**mgr, Prefoldin subunit 3 in Drosophila melanogaster**

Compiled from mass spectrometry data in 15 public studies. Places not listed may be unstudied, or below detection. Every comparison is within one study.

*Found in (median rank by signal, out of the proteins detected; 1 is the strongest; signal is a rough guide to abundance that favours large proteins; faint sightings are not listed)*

* preblastoderm embryo extract	#500 of 2500 (1 study)
* larva	#830 of 5100 (2 studies, 530 to 1100)
* testis	#910 of 5700 (1 study)
* prepupa	#1000 of 6900 (1 study)
* S2R+ cells	#1000 of 4200 (1 study)
* whole body	#1300 of 4900 (2 studies, 1100 to 1500)
* S2 cells (Drosophila melanogaster with Cricket paralysis virus)	#750 of 1400 (1 study)
* S2 cells	#750 of 1400 (1 study)
* embryo	#880 of 1600 (1 study)
* flight muscle	#1300 of 2200 (1 study)
* head	#2100 of 5300 (3 studies, 1600 to 2800)
* midgut	#1500 of 2400 (1 study)

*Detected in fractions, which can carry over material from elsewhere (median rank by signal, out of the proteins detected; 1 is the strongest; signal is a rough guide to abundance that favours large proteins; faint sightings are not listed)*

* L2-4 cells, cytoplasm	#500 of 3300 (1 study)
* L2-4 cells, membranes	#680 of 3900 (1 study)
* L2-4 cells, soluble nuclear extract	#1100 of 3800 (1 study)

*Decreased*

* fat body of third instar Drosophila melanogaster larvae | POLγ exonuclease-deficient mtDNA mutator vs tamas wild-type control | 1.6× (n=4)

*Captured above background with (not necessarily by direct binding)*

* anti-GFP pull-downs from salivary glands of third instar Drosophila melanogaster larvae | MIM-Emerald pull-down vs yw control pull-down | 3.6× (n=4)